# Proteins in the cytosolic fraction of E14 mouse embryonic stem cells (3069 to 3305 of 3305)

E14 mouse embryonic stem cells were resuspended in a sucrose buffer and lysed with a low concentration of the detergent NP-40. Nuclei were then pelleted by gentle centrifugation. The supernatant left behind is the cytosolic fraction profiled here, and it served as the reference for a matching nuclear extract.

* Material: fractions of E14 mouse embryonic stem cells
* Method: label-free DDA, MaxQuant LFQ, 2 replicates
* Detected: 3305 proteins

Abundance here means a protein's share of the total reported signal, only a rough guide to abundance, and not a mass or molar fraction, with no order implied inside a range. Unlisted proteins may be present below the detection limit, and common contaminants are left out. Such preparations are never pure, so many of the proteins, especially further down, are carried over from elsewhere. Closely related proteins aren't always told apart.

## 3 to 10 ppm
* Araf
* Arfgef2
* Atg16l1
* Atg4b
* Atp5mj
* Atxn3
* Babam1
* Bin2
* Bod1l
* Cdc42ep4
* Cdk6
* Churc1
* Ckap2
* Coq3
* Cpd
* Crym
* Ctsc
* Dlgap4
* Dpcd
* Dpysl5
* Ecsit
* Frmd8
* Galk2
* Gga1
* Gmnn
* Gnpat
* Hus1
* Ints14
* Irf3
* Kif1c
* Kif22
* Kifbp
* Kti12
* Lsm1
* Mapk9/Mapk10
* Mpp1
* Mrpl34
* Mtss1
* N4bp1
* Ncstn
* Ndufa12
* Nifk
* Nit1
* Nmnat1
* Nr0b1
* Nsrp1
* Odc1
* Orc5
* Paip1
* Pam16
* Paox
* Pdia5
* Pex13
* Pip4p2
* Ppfia2
* Ppp3cb
* Ppp3r1
* Prkcd/Prkcq
* Psmd10
* Ptdss2
* Pxdn
* Q9CWU4 UPF0690 protein C1orf52 homolog
* Rab21
* Rabep2
* Rabif
* Relch
* Rilpl1
* Rpusd2
* Rpusd4
* Scaf4
* Sec14l1
* Skp2
* Slc1a5
* Slc25a20
* Slc6a11
* Smg9
* Smpd2
* Snap29
* Stk4/Stk3
* Tbce
* Timm17b
* Tjap1
* Tle3
* Tmem230
* Trub1
* Tubgcp2
* Unc119
* Usp22
* Usp8
* Vma12
* Wdr55
* Wdr6
* Wnk3

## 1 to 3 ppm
* Abitram
* Afg3l1
* Akirin2
* Arhgdib
* Arhgef18
* Ate1
* Atg3
* Atg7
* Atp6v0a1
* Bag2
* Bles03
* Bphl
* Brat1
* Capn1
* Cdk5
* Cog5
* Ctu2
* Dcaf13
* Dpp7
* Dppa3
* Epb41l1
* Epb41l5
* Ephb4/Ephb3
* Eps15
* Fcsk
* Fhip2a
* Fnbp1
* Fto
* Gbp3
* Gins3
* Gla
* Glmn
* Gon4l
* Gosr2
* Gstm3
* Heatr5b
* Hjurp
* Ipo8
* Iqcb1
* Isg20l2
* Ivd
* Kdm5c
* Khdc3
* Kif1b
* Klc3
* Lsr
* Ly75
* Lzic
* Man2c1
* Map3k7
* Map7
* Mapkapk3/Mapkapk2
* Mdp1
* Mettl2
* Mkln1
* Mlf2
* Mmgt1
* Mrpl30
* Mtr
* Myo9b
* Nadk
* Ncoa3
* Ndufc2
* Nt5c3b
* Ntan1
* Nudt19
* Nufip1
* Patl1
* Pde6d
* Pdxp
* Peg3
* Phactr4
* Phaf1
* Plxna1
* Ppp6r1
* Psmb10
* Psmf1
* Ptgfrn
* Ptgis
* Ptgr2
* Rab11fip1
* Rab23
* Rab4b
* Rab5b
* Rabep1
* Ranbp17
* Ric8a
* Rnf17
* Safb2
* Scd2/Scd3/Scd1
* Sdcbp
* Sel1l
* Serf2/Serf1
* Sesn2/Sesn3
* Setd6
* Sh3bgrl
* Sh3glb1
* Snapin
* Spcs2
* Spint1
* Stx3
* Synrg
* Taf5l
* Tango6
* Timm17a
* Tmem30a
* Tor1b
* Trappc12
* Trappc4
* Trappc5
* Triap1
* Trim32
* Trmt11
* Tsen34
* Tsen54
* Tspan31
* Tuba1c
* Tyw1
* Ubr1
* Vps51
* Vps53
* Yipf4
* Ypel5
* Zfand1
* Zscan10

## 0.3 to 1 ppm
* Abr
* Abraxas2
* Atg2a
* Chuk
* Csk
* Edrf1
* Ensa
* Flad1
* Heatr6
* Knl1
* Maea
* Mtfr1l
* Pi4k2a
* Rab34
* Rmdn3
* Rnf214
* Senp8
* Sil1
* Usp11